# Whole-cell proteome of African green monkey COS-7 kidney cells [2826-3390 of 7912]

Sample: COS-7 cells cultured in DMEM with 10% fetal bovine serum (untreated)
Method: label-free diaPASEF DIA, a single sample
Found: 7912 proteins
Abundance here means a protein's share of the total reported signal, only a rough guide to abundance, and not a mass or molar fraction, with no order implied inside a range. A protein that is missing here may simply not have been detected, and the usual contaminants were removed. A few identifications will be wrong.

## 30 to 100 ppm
UDENN domain-containing protein (A0A0D9QXJ8)
Heterogeneous nuclear ribonucleoproteins A2/B1 (A0A0D9QYM4)
Aladin WD repeat nucleoporin (A0A0D9QZM0)
Periphilin-1 C-terminal domain-containing protein (A0A0D9R3X2)
Four and a half LIM domains protein 1 (A0A0D9R5D7)
Phosphoribosyl pyrophosphate synthase-associated protein 2 (A0A0D9R6K0)
Heterogeneous nuclear ribonucleoprotein K (A0A0D9R7Z4)
Large ribosomal subunit protein uL22 (A0A0D9RHW3)
diphosphoinositol-polyphosphate diphosphatase (A0A0D9RJT5)
Mitochondrial import inner membrane translocase subunit (A0A0D9RPI1)
Zinc finger CCHC domain-containing protein 9 (A0A0D9RR14)
ATPase dynein-related AAA domain-containing protein (A0A0D9RXH8)
Laminin subunit alpha 1 (A0A0D9RYB5)
Beta-glucuronidase (A0A0D9S0B5)
Transcription termination factor 2 (A0A0D9S640)
Nuclear factor I A (A0A0D9S744)
Peptidyl-prolyl cis-trans isomerase (A0A0D9S986)
Cytochrome c oxidase assembly factor 3 (A0A0D9S9W1)
NADH dehydrogenase [ubiquinone] iron-sulfur protein 5 (A0A0D9SAK4)
Pre-mRNA-splicing factor RBM22 (A0A0D9SCD2)
FAM192A/Fyv6 N-terminal domain-containing protein (A0A0D9SDK2)
Annexin (A0A0D9SDK6)
BMP-2-inducible protein kinase C-terminal domain-containing protein (A0A0D9SDL2)
AP2-associated protein kinase 1 (AAK1)
Angio-associated migratory cell protein (AAMP)
ATP-binding cassette sub-family B member 10, mitochondrial (ABCB10)
Multidrug resistance-associated protein 1 (ABCC1)
sn-1-specific diacylglycerol lipase ABHD11 (ABHD11)
Phosphatidylserine lipase ABHD16A (ABHD16A)
Costars family protein ABRACL (ABRACL)
Short/branched chain specific acyl-CoA dehydrogenase, mitochondrial (ACADSB)
Angiotensin-converting enzyme (ACE)
Long-chain-fatty-acid--CoA ligase (ACSL1)
Adhesion G-protein coupled receptor G1 (ADGRG1)
ALF transcription elongation factor 4 (AFF4)
Glycogen debranching enzyme (AGL)
Protein argonaute-2 (AGO2)
A-kinase anchor protein 13 (AKAP13)
UDP-N-acetylglucosamine transferase subunit ALG13 (ALG13)
Alpha-protein kinase 2 (ALPK2)
Alpha-methylacyl-CoA racemase (AMACR)
Anaphase-promoting complex subunit 1 (ANAPC1)
Anaphase promoting complex subunit 7 (ANAPC7)
Ankyrin repeat and KH domain containing 1 (ANKHD1)
AP complex subunit sigma (AP1S1)
AP complex subunit sigma (AP3S1)
Acylamino-acid-releasing enzyme (APEH)
ADP ribosylation factor guanine nucleotide exchange factor 2 (ARFGEF2)
Rho GTPase activating protein 17 (ARHGAP17)
Rho GTPase-activating protein 18 (ARHGAP18)
Rho guanine nucleotide exchange factor 7 (ARHGEF7)
ADP-ribosylation factor-like protein 15 (ARL15)
Armadillo repeat-containing protein 8 (ARMC8)
Armadillo repeat-containing X-linked protein 3 (ARMCX3)
cAMP-regulated phosphoprotein 19 (ARPP19)
Anti-silencing function 1A histone chaperone (ASF1A)
Aspartyl/asparaginyl beta-hydroxylase (ASPH)
Atlastin GTPase 2 (ATL2)
Atrophin 1 (ATN1)
Calcium-transporting ATPase (ATP2B4)
Vacuolar proton pump subunit B (ATP6V1B1)
V-type proton ATPase subunit F (ATP6V1F)
Ataxin-10 (ATXN10)
Ataxin 2 (ATXN2)
non-specific serine/threonine protein kinase (AURKA)
Small ribosomal subunit protein mS38 (AURKAIP1)
Apoptosis and caspase activation inhibitor (AVEN)
Beta-1,4-glucuronyltransferase 1 (B4GAT1)
Bromodomain adjacent to zinc finger domain protein 2A (BAZ2A)
Pre-mRNA-splicing factor SPF27 (BCAS2)
2-oxoisovalerate dehydrogenase subunit beta, mitochondrial (BCKDHB)
Protein bicaudal C homolog 1 (BICC1)
BICD cargo adaptor 2 (BICD2)
non-specific serine/threonine protein kinase (BMP2K)
Bromodomain PHD finger transcription factor (BPTF)
BRCA1 associated ATM activator 1 (BRAT1)
Bromodomain containing 3 (BRD3)
Protein BRICK1 (BRK1)
18S rRNA (guanine-N(7))-methyltransferase (BUD23)
Basophilic leukemia-expressed protein Bles03 (C11orf68)
Nuclear nucleic acid-binding protein C1D (C1D)
Chromosome 1 open reading frame 122 (C1orf122)
Chromosome 5 open reading frame 15 (C5orf15)
Chromosome 8 open reading frame 82 (C8orf82)
Cell adhesion molecule 4 (CADM4)
Caspase-3 (CASP3)
E3 ubiquitin-protein ligase Hakai (CBLL1)
Coiled-coil domain containing 12 (CCDC12)
Coiled-coil domain containing 137 (CCDC137)
Coiled-coil domain containing 59 (CCDC59)
Cell division cycle protein 27 homolog (CDC27)
Serine/threonine-protein kinase MRCK alpha (CDC42BPA)
Cyclin-dependent kinase 4 (CDK4)
CDKN2A interacting protein N-terminal like (CDKN2AIPNL)
hyaluronoglucosaminidase (CEMIP)
Centromere protein C (CENPC)
Centromere protein F (CENPF)
Centrosomal protein 170 (CEP170)
Ceramide synthase 5 (CERS5)
Centrin 2 (CETN2)
DNA helicase (CHD1)
Charged multivesicular body protein 2B (CHMP2B)
Charged multivesicular body protein 3 (CHMP3)
Charged multivesicular body protein 6 (CHMP6)
Chromatin accessibility complex protein 1 (CHRAC1)
Citron Rho-interacting kinase (CIT)
Cytoskeleton associated protein 2 (CKAP2)
Chloride channel CLIC-like protein 1 (CLCC1)
CCR4-NOT transcription complex subunit 10 (CNOT10)
CCR4-NOT transcription complex subunit 3 (CNOT3)
Protein canopy homolog 3 (CNPY3)
Canopy FGF signaling regulator 4 (CNPY4)
Cytochrome c oxidase assembly factor 1 (COA1)
Cytochrome c oxidase assembly factor 7 (COA7)
Collagen type V alpha 1 chain (COL5A1)
Coatomer subunit gamma (COPG2)
COP9 signalosome subunit 3 (COPS3)
Ubiquinone biosynthesis monooxygenase COQ6, mitochondrial (COQ6)
5-demethoxyubiquinone hydroxylase, mitochondrial (COQ7)
Carboxypeptidase D (CPD)
Carnitine O-palmitoyltransferase 2, mitochondrial (CPT2)
cAMP responsive element binding protein 1 (CREB1)
Cysteine and glycine-rich protein 2 (CSRP2)
Cleavage stimulation factor subunit 1 (CSTF1)
C-terminal-binding protein 1 (CTBP1)
RNA polymerase II subunit A C-terminal domain phosphatase (CTDP1)
Cystathionine gamma-lyase (CTH)
Cullin-2 (CUL2)
Cullin-5 (CUL5)
Homeobox protein cut-like (CUX1)
Spliceosome-associated protein CWC27 homolog (CWC27)
Cytochrome P450 family 24 subfamily A member 1 (CYP24A1)
D-2-hydroxyglutarate dehydrogenase, mitochondrial (D2HGDH)
DDB1- and CUL4-associated factor 13 (DCAF13)
Doublecortin domain-containing protein 2 (DCDC2)
DCN1-like protein (DCUN1D1)
DCN1-like protein (DCUN1D5)
DDAH family member 2, ADMA-independent (DDAH2)
ATP-dependent RNA helicase (DDX10)
Probable ATP-dependent RNA helicase DDX41 (DDX41)
Probable ATP-dependent RNA helicase DDX49 (DDX49)
GATOR1 complex protein DEPDC5 (DEPDC5)
Dehydrogenase/reductase SDR family member 11 (DHRS11)
Pre-mRNA-splicing factor ATP-dependent RNA helicase DHX16 (DHX16)
RNA helicase (DHX33)
RNA helicase (DHX40)
Putative ATP-dependent RNA helicase DHX57 (DHX57)
ATP-dependent RNA helicase DHX8 (DHX8)
Protein diaphanous homolog 1 (DIAPH1)
Diaphanous related formin 2 (DIAPH2)
Disco interacting protein 2 homolog B (DIP2B)
Distal membrane arm assembly component 1 (DMAC1)
DnaJ heat shock protein family (Hsp40) member C13 (DNAJC13)
Deoxynucleotidyltransferase terminal interacting protein 2 (DNTTIP2)
Dedicator of cytokinesis 1 (DOCK1)
Double PHD fingers 2 (DPF2)
Dolichol-phosphate mannosyltransferase subunit 3 (DPM3)
Dihydropyrimidinase like 3 (DPYSL3)
Sister chromatid cohesion protein DCC1 (DSCC1)
Dynein light chain Tctex-type 1 (DYNLT1)
Early endosome antigen 1 (EEA1)
Polycomb protein EED (EED)
Selenocysteine-specific elongation factor (EEFSEC)
EI24 autophagy associated transmembrane protein (EI24)
Eukaryotic translation initiation factor 2D (EIF2D)
EARP and GARP complex-interacting protein 1 (EIPR1)
Engulfment and cell motility 2 (ELMO2)
Elongator complex protein 1 (ELP1)
Elongator complex protein 5 (ELP5)
ER membrane protein complex subunit 8 (EMC8)
Bis(5'-adenosyl)-triphosphatase ENPP4 (ENPP4)
Alpha-endosulfine (ENSA)
E1A-binding protein p400 (EP400)
Erythrocyte membrane protein band 4.1 like 1 (EPB41L1)
Epithelial cell adhesion molecule (EPCAM)
Ectopic P-granules 5 autophagy tethering factor (EPG5)
Ephrin type-B receptor 2 (EPHB2)
Bifunctional epoxide hydrolase 2 (EPHX2)
Epsin 1 (EPN1)
GTPase Era, mitochondrial (ERAL1)
Erbin (ERBIN)
General transcription and DNA repair factor IIH helicase/translocase subunit XPB (ERCC3)
Endoplasmic reticulum lectin (ERLEC1)
ERO1-like protein alpha (ERO1A)
ESF1 nucleolar pre-rRNA processing protein homolog (ESF1)
separase (ESPL1)
Exocyst complex component Sec8 (EXOC4)
Exosome complex component RRP41 (EXOSC4)
Exosome component 7 (EXOSC7)
Exostosin-2 (EXT2)
Fumarylacetoacetase (FAH)
Family with sequence similarity 114 member A2 (FAM114A2)
Family with sequence similarity 120 member C (FAM120C)
Protein FAM162A (FAM162A)
Adrenal ferredoxin (FDX1)
Mitochondrial fission 1 protein (FIS1)
Fibronectin leucine rich transmembrane protein 3 (FLRT3)
Fibronectin type III domain-containing protein 3B (FNDC3B)
Protein farnesyltransferase/geranylgeranyltransferase type-1 subunit alpha (FNTA)
Putative tRNA (cytidine(32)/guanosine(34)-2'-O)-methyltransferase (FTSJ1)
Lysosomal alpha-glucosidase (GAA)
Large ribosomal subunit protein mL64 (GADD45GIP1)
Cyclin-G-associated kinase (GAK)
Glutamine amidotransferase class 1 domain containing 3 (GATD3)
Glutamate--cysteine ligase (GCLC)
Glycine cleavage system H protein (GCSH)
Gem nuclear organelle associated protein 4 (GEMIN4)
folate gamma-glutamyl hydrolase (GGH)
DNA replication complex GINS protein PSF2 (GINS2)
Gap junction protein (GJB3)
Glutaredoxin-related protein 5, mitochondrial (GLRX5)
Golgi-associated PDZ and coiled-coil motif-containing protein (GOPC)
Golgi reassembly stacking protein 2 (GORASP2)
Glycosylphosphatidylinositol anchor attachment 1 protein (GPAA1)
G-patch domain and KOW motifs-containing protein (GPKOW)
Transmembrane glycoprotein NMB (GPNMB)
G protein-coupled receptor class C group 5 member B (GPRC5B)
alanine transaminase (GPT2)
Glycogen synthase kinase-3 beta (GSK3B)
Glutathione S-transferase (GSTM4)
General transcription factor IIH subunit 4 (GTF2H4)
General transcription factor 3C polypeptide 2 (GTF3C2)
GTP-binding protein 1 (GTPBP1)
GDH/6PGL endoplasmic bifunctional protein (H6PD)
Hydroxyacylglutathione hydrolase, mitochondrial (HAGH)
HAUS augmin like complex subunit 5 (HAUS5)
HEAT repeat containing 3 (HEATR3)
Heme-binding protein 2 (HEBP2)
E3 ubiquitin-protein ligase (HECTD1)
Beta-hexosaminidase (HEXB)
Hepatocyte growth factor-regulated tyrosine kinase substrate (HGS)
Huntingtin-interacting protein 1 (HIP1)
Huntingtin-interacting protein 1-related protein (HIP1R)
HIRA interacting protein 3 (HIRIP3)
Homer protein homolog 3 (HOMER3)
Protein Hook homolog 3 (HOOK3)
Homeobox protein (HOXB9)
Heparan sulfate 2-O-sulfotransferase 1 (HS2ST1)
Hydroxysteroid 17-beta dehydrogenase 2 (HSD17B2)
Heat shock 70 kDa protein 12A (HSPA12A)
Oxidoreductase HTATIP2 (HTATIP2)
Hyccin PI4KA lipid kinase complex subunit 1 (HYCC1)
Interactor of little elongation complex ELL subunit 1 (ICE1)
Scaffold protein ILK (ILK)
Inner centromere protein (INCENP)
Inositol polyphosphate 5-phosphatase K (INPP5K)
Integrator complex subunit 3 (INTS3)
Integrator complex subunit 5 (INTS5)
Importin 8 (IPO8)
Insulin receptor substrate 2 (IRS2)
Interferon stimulated exonuclease gene 20 like 2 (ISG20L2)
E3 ubiquitin-protein ligase (ITCH)
Integrin alpha-6 (ITGA6)
Integrin beta (ITGB3)
Tyrosine-protein kinase (JAK1)
Transcription factor JunB (JUNB)
Transcription factor JunD (JUND)
Katanin p60 ATPase-containing subunit A1 (KATNA1)
3-ketodihydrosphingosine reductase (KDSR)
KH RNA binding domain containing, signal transduction associated 3 (KHDRBS3)
Kinesin family member 13B (KIF13B)
Kinesin-like protein KIF16B (KIF16B)
Kinesin-like protein (KIF3B)
Kinesin-like protein (KIF3C)
Kinesin-like protein (KIFC1)
Kinetochore localized astrin (SPAG5) binding protein (KNSTRN)
Kinetochore associated 1 (KNTC1)
Importin subunit alpha (KPNA1)
L-2-hydroxyglutarate dehydrogenase, mitochondrial (L2HGDH)
Lysosomal-associated transmembrane protein 4A (LAPTM4A)
leucine--tRNA ligase (LARS2)
RNA polymerase-associated protein LEO1 (LEO1)
Phospholysine phosphohistidine inorganic pyrophosphate phosphatase (LHPP)
LIM domain containing preferred translocation partner in lipoma (LPP)
Low-density lipoprotein receptor-related protein 10 (LRP10)
Volume-regulated anion channel subunit LRRC8A (LRRC8A)
LRR binding FLII interacting protein 1 (LRRFIP1)
Leucine-rich repeat flightless-interacting protein 2 (LRRFIP2)
Large subunit GTPase 1 homolog (LSG1)
U6 snRNA-associated Sm-like protein LSm2 (LSM2)
Mono-ADP ribosylhydrolase 1 (MACROD1)
non-specific serine/threonine protein kinase (MAP4K4)
Mitogen-activated protein kinase (MAPK3)
E3 ubiquitin-protein ligase MARCHF5 (MARCHF5)
Nucleotidyltransferase MB21D2 (MB21D2)
Methyl-CpG-binding domain protein 1 (MBD1)
Malonyl-CoA-acyl carrier protein transacylase, mitochondrial (MCAT)
Methylcrotonoyl-CoA carboxylase beta chain, mitochondrial (MCCC2)
MAPK regulated corepressor interacting protein 1 (MCRIP1)
Mediator of DNA damage checkpoint 1 (MDC1)
Chromatin modification-related protein MEAF6 (MEAF6)
Methyl-CpG-binding protein 2 (MECP2)
Enoyl-[acyl-carrier-protein] reductase, mitochondrial (MECR)
Mediator of RNA polymerase II transcription subunit 1 (MED1)
Mediator of RNA polymerase II transcription subunit 14 (MED14)
Myocyte enhancer factor 2D (MEF2D)
Mitochondrial fission factor (MFF)
MAX gene-associated protein (MGA)
Mitochondrial genome maintenance exonuclease 1 (MGME1)
Transport and Golgi organization protein 1 homolog (MIA3)
Ig-like domain-containing protein (MICA)
F-actin monooxygenase (MICAL2)
Mitotic deacetylase associated SANT domain protein (MIDEAS)
Myeloid leukemia factor 2 (MLF2)
CDK-activating kinase assembly factor MAT1 (MNAT1)
MORC family CW-type zinc finger 2 (MORC2)
Large ribosomal subunit protein uL18m (MRPL18)
Large ribosomal subunit protein uL2m (MRPL2)
Mitochondrial ribosomal protein L44 (MRPL44)
Large ribosomal subunit protein mL53 (MRPL53)
Mitochondrial ribosomal protein L55 (MRPL55)
28S ribosomal protein S14, mitochondrial (MRPS14)
Small ribosomal subunit protein mS26 (MRPS26)
RNA-binding protein Musashi homolog 2 (MSI2)
Methylsterol monooxygenase 1 (MSMO1)
Metallothionein (MT1X)
5-formyltetrahydrofolate cyclo-ligase (MTHFS)
Translation initiation factor IF-2, mitochondrial (MTIF2)
Myotubularin related protein 6 (MTMR6)
Mitochondrial poly(A) polymerase (MTPAP)
Mitochondrial ubiquitin ligase activator of NFKB 1 (MUL1)
Unconventional myosin-XIX (MYO19)
Unconventional myosin-VI (MYO6)
N-terminal amino-acid N(alpha)-acetyltransferase NatA (NAA10)
N-acetylneuraminate-9-phosphate synthase (NANS)
Gamma-soluble NSF attachment protein (NAPG)
Condensin-2 complex subunit G2 (NCAPG2)
Cytoplasmic protein (NCK1)
Nuclear receptor coactivator 4 (NCOA4)
Nedd4 family interacting protein 1 (NDFIP1)
Nedd4 family interacting protein 2 (NDFIP2)
Protein arginine methyltransferase NDUFAF7 (NDUFAF7)
NADH dehydrogenase [ubiquinone] 1 beta subcomplex subunit 8, mitochondrial (NDUFB8)
NADH dehydrogenase [ubiquinone] 1 beta subcomplex subunit 9 (NDUFB9)
NADH dehydrogenase [ubiquinone] 1 subunit C2 (NDUFC2)
NADH dehydrogenase [ubiquinone] iron-sulfur protein 6, mitochondrial (NDUFS6)
Negative elongation factor complex member A (NELFA)
Negative elongation factor complex member B (NELFB)
Ribosome quality control complex subunit NEMF (NEMF)
Neogenin (NEO1)
Neurofibromin (NF1)
Nuclear factor 1 (NFIX)
Cysteine desulfurase (NFS1)
Nuclear transcription factor Y subunit gamma (NFYC)
Peptide-N(4)-(N-acetyl-beta-glucosaminyl)asparagine amidase (NGLY1)
NHS like 3 (NHSL3)
Nitric oxide associated 1 (NOA1)
Nucleolar protein 12 (NOL12)
Ribosome biogenesis protein NOP53 (NOP53)
Ribosyldihydronicotinamide dehydrogenase [quinone] (NQO2)
small monomeric GTPase (NRAS)
Nuclear receptor-binding protein (NRBP1)
5-cytosine rRNA methyltransferase NSUN4 (NSUN4)
5'-nucleotidase domain containing 3 (NT5DC3)
Nucleoside-triphosphatase, cancer-related (NTPCR)
Cytosolic Fe-S cluster assembly factor NUBP2 (NUBP2)
Oxidized purine nucleoside triphosphate hydrolase (NUDT1)
ADP-ribose pyrophosphatase, mitochondrial (NUDT9)
Kinetochore protein Nuf2 (NUF2)
Protein numb homolog (NUMB)
Nuclear pore complex protein Nup85 (NUP85)
Inositol polyphosphate 5-phosphatase OCRL (OCRL)
Opioid growth factor receptor (OGFR)
Oxysterol-binding protein (OSBPL3)
N(6)-L-threonylcarbamoyladenine synthase (OSGEP)
3-oxoacyl-[acyl-carrier-protein] synthase, mitochondrial (OXSM)
Parkin coregulated like (PACRGL)
Protein kinase C and casein kinase substrate in neurons 3 (PACSIN3)
Palladin (PALLD)
Protein associated with LIN7 2, MAGUK p55 family member (PALS2)
Par-6 family cell polarity regulator beta (PARD6B)
Presenilin-associated rhomboid-like protein, mitochondrial (PARL)
Protein PAT1 homolog 1 (PATL1)
Paired box protein Pax-8 (PAX8)
PDZ binding kinase (PBK)
Phenazine biosynthesis-like domain-containing protein (PBLD)
Propionyl-CoA carboxylase beta chain, mitochondrial (PCCB)
Pre-mRNA cleavage complex 2 protein Pcf11 (PCF11)
Dihydrolipoamide acetyltransferase component of pyruvate dehydrogenase complex (PDHX)
PDZ domain-containing protein 8 (PDZD8)
Na(+)/H(+) exchange regulatory cofactor NHE-RF3 (PDZK1)
Phosphoglucomutase 1 (PGM1)
Phosphorylated adapter RNA export protein (PHAX)
PHD finger protein 23 (PHF23)
PHD finger protein 3 (PHF3)
PH-interacting protein (PHIP)
Pleckstrin homology like domain family B member 2 (PHLDB2)
PHD and RING finger domain-containing protein 1 (PHRF1)
Phosphatidylinositol glycan anchor biosynthesis class T (PIGT)
Phosphatidylinositol glycan anchor biosynthesis class U (PIGU)
PIH1 domain-containing protein 1 (PIH1D1)
Phosphatidylinositol 3-kinase catalytic subunit type 3 (PIK3C3)
Phosphoinositide 3-kinase regulatory subunit 4 (PIK3R4)
Phosphoinositide phospholipase C (PLCG1)
Pleckstrin homology domain-containing family F member 1 (PLEKHF1)
Phospholipid scramblase (PLSCR3)
DNA polymerase delta subunit 2 (POLD2)
DNA polymerase epsilon catalytic subunit (POLE)
DNA polymerase epsilon subunit 4 (POLE4)
DNA-directed RNA polymerase subunit (POLR1F)
DNA-directed RNA polymerase II subunit RPB4 (POLR2D)
DNA-directed RNA polymerase III subunit RPC6 (POLR3F)
Ribonuclease P protein subunit p20 (POP7)
Peter pan homolog (PPAN)
Phosphopantothenate--cysteine ligase (PPCS)
Peptidyl-prolyl cis-trans isomerase (PPIL1)
Periplakin (PPL)
Protein phosphatase 1A (PPM1A)
Protoporphyrinogen oxidase (PPOX)
Serine/threonine-protein phosphatase 1 regulatory subunit 10 (PPP1R10)
Serine/threonine-protein phosphatase 2A 55 kDa regulatory subunit B (PPP2R2A)
Serine/threonine-protein phosphatase 2A 56 kDa regulatory subunit (PPP2R5E)
5'-AMP-activated protein kinase catalytic subunit alpha-2 (PRKAA2)
Protein kinase C (PRKCA)
Mitochondrial ribonuclease P catalytic subunit (PRORP)
Proteasome activator complex subunit 4 (PSME4)
Polypyrimidine tract-binding protein 2 (PTBP2)
Focal adhesion kinase 1 (PTK2)
protein-tyrosine-phosphatase (PTP4A2)
Tyrosine-protein phosphatase non-receptor type (PTPN14)
Tyrosine-protein phosphatase non-receptor type 23 (PTPN23)
Receptor-type tyrosine-protein phosphatase alpha (PTPRA)
Peptidyl-tRNA hydrolase 2, mitochondrial (PTRH2)
Purine rich element binding protein B (PURB)
R3H domain containing 4 (R3HDM4)
Ras-related protein Rab-34 (RAB34)
RAB3 GTPase activating non-catalytic protein subunit 2 (RAB3GAP2)
Ras-related protein Rab-4 (RAB4A)
small monomeric GTPase (RAB9A)
Geranylgeranyl transferase type-2 subunit beta (RABGGTB)
UV excision repair protein RAD23 (RAD23A)
Rap1 GTPase-GDP dissociation stimulator 1 (RAP1GDS1)
Probable arginine--tRNA ligase, mitochondrial (RARS2)
RNA-binding protein 26 (RBM26)
RNA-binding protein 34 (RBM34)
RNA-binding protein 5 (RBM5)
CAAX prenyl protease 2 (RCE1)
REST corepressor 1 (RCOR1)
RELA proto-oncogene, NF-kB subunit (RELA)
Serine/threonine-protein kinase RIO1 (RIOK1)
Serine/threonine-protein kinase RIO3 (RIOK3)
Receptor-interacting serine/threonine-protein kinase 1 (RIPK1)
Aminopeptidase B (RNPEP)
60S ribosomal protein L3-like (RPL3L)
Ribosomal protein S6 kinase (RPS6KA4)
Regulatory-associated protein of mTOR (RPTOR)
rRNA biogenesis protein RRP36 (RRP36)
Round spermatid basic protein 1 like (RSBN1L)
Replication termination factor 2 (RTF2)
RWD domain containing 4 (RWDD4)
Protein S100 (S100A4)
SAP30 binding protein (SAP30BP)
Protein strawberry notch homolog 1 (SBNO1)
Scavenger receptor class B member 1 (SCARB1)
Sex comb on midleg-like protein 1 (SCML2)
Secernin 1 (SCRN1)
N-terminal kinase-like protein (SCYL1)
Stromal cell derived factor 2 (SDF2)
L-serine deaminase (SDSL)
Translocation protein SEC63 homolog (SEC63)
Semaphorin-3C (SEMA3C)
SUMO specific peptidase 3 (SENP3)
Septin (SEPTIN10)
Serpin family B member 1 (SERPINB1)
SH3 domain-containing kinase-binding protein 1 (SH3KBP1)
SHC SH2 domain-binding protein 1 (SHCBP1)
SLAIN motif family member 2 (SLAIN2)
Solute carrier family 12 member 2 (SLC12A2)
Solute carrier family 12 member 7 (SLC12A7)
Phosphate transporter (SLC20A1)
Solute carrier family 30 member 1 (SLC30A1)
Sodium-dependent multivitamin transporter (SLC5A6)
Transporter (SLC6A6)
Cystine/glutamate transporter (SLC7A11)
SLX9 ribosome biogenesis factor (SLX9)
Mothers against decapentaplegic homolog (SMAD2)
SWI/SNF related, matrix associated, actin dependent regulator of chromatin, subfamily d, member 1 (SMARCD1)
Synaptosomal-associated protein 29 (SNAP29)
Sorting nexin-17 (SNX17)
Sorting nexin-4 (SNX4)
Kinetochore protein SPC25 (SPC25)
Protein SPT2 homolog (SPTY2D1)
SLIT-ROBO Rho GTPase-activating protein 2 (SRGAP2)
SRSF protein kinase 2 (SRPK2)
Cohesin subunit SA (STAG2)
non-specific serine/threonine protein kinase (STK10)
Serine/threonine-protein kinase 3 (STK3)
Striatin-4 (STRN4)
SURP and G-patch domain containing 1 (SUGP1)
SUZ12 polycomb repressive complex 2 subunit (SUZ12)
Translational activator of cytochrome c oxidase 1 (TACO1)
non-specific serine/threonine protein kinase (TAOK1)
Transcription activation suppressor (TASOR)
TBC1 domain family member 13 (TBC1D13)
Tubulin-specific chaperone E (TBCE)
T-complex 11 like 1 (TCP11L1)
Testis expressed 30 (TEX30)
Tuftelin-interacting protein 11 (TFIP11)
Transforming growth factor beta (TGFB1)
Transforming growth factor beta (TGFB2)
THO complex subunit 3 (THOC3)
THO complex subunit 5 (THOC5)
Mitochondrial import inner membrane translocase subunit Tim21 (TIMM21)
Translocase of inner mitochondrial membrane 29 (TIMM29)
Mitochondrial import inner membrane translocase subunit (TIMM8B)
non-specific serine/threonine protein kinase (TLK2)
Transmembrane protein 104 (TMEM104)
Transmembrane protein 106B (TMEM106B)
Transmembrane protein 19 (TMEM19)
Transmembrane protein 245 (TMEM245)
Transmembrane protein 41B (TMEM41B)
TMEM9 domain family member B (TMEM9B)
Transportin 2 (TNPO2)
Target of myb1 membrane trafficking protein (TOM1)
Mitochondrial import receptor subunit TOM34 (TOMM34)
Torsin (TOR2A)
E3 ubiquitin-protein ligase TRIM11 (TRIM11)
Translin-associated protein X (TSNAX)
Gamma-tubulin complex component (TUBGCP2)
E2 ubiquitin-conjugating enzyme (UBE2B)
Ubiquitin-conjugating enzyme E2 G2 (UBE2G2)
Ubiquitin-like domain-containing CTD phosphatase 1 (UBLCP1)
Ubiquilin 4 (UBQLN4)
Uridine-cytidine kinase (UCKL1)
Uridine 5'-monophosphate synthase (UMPS)
Uracil-DNA glycosylase (UNG)
Mitochondrial nucleoid factor 1 (UQCC2)
Ubiquinol-cytochrome c reductase complex assembly factor 4 (UQCC4)
Ubiquitin carboxyl-terminal hydrolase 47 (USP47)
UTP14A small subunit processome component (UTP14A)
Vesicle-associated membrane protein 7 (VAMP7)
Guanine nucleotide exchange factor VAV2 (VAV2)
Vascular endothelial zinc finger 1 (VEZF1)
vitamin-K-epoxide reductase (warfarin-sensitive) (VKORC1L1)
Vacuolar protein sorting 13 homolog C (VPS13C)
Vacuolar protein sorting-associated protein 16 homolog (VPS16)
VPS37B subunit of ESCRT-I (VPS37B)
Vacuolar protein sorting-associated protein 53 homolog (VPS53)
WASH complex subunit 5 (WASHC5)
WW domain binding protein 2 (WBP2)
WD repeat-containing protein 11 (WDR11)
WD repeat domain phosphoinositide-interacting protein 3 (WDR45B)
WD repeat-containing protein 70 (WDR70)
WD repeat-containing protein 81 (WDR81)
WAS/WASL interacting protein family member 2 (WIPF2)
non-specific serine/threonine protein kinase (WNK1)
Pre-mRNA-splicing regulator WTAP (WTAP)
Exportin-6 (XPO6)
5'-3' exoribonuclease 1 (XRN1)
YEATS domain-containing protein 2 (YEATS2)
Protein archease (ZBTB8OS)
Zinc finger C2HC domain-containing protein 1A (ZC2HC1A)
Zinc finger CCCH domain-containing protein 4 (ZC3H4)
Zinc finger CCHC-type containing 10 (ZCCHC10)
Zinc finger CCHC domain-containing protein 17 (ZCCHC17)
Zinc finger CCHC-type containing 4 (ZCCHC4)
Palmitoyltransferase (ZDHHC13)
mRNA decay activator protein ZFP36 (ZFP36L2)
E3 ubiquitin-protein ligase ZFP91 (ZFP91)
Abscission/NoCut checkpoint regulator (ZFYVE19)
Zinc finger MYM-type containing 4 (ZMYM4)
RING-type E3 ubiquitin transferase (ZNF598)
Zinc finger protein 706 (ZNF706)
Zinc finger protein 93 (ZNF93)
Zinc finger protein ZPR1 (ZPR1)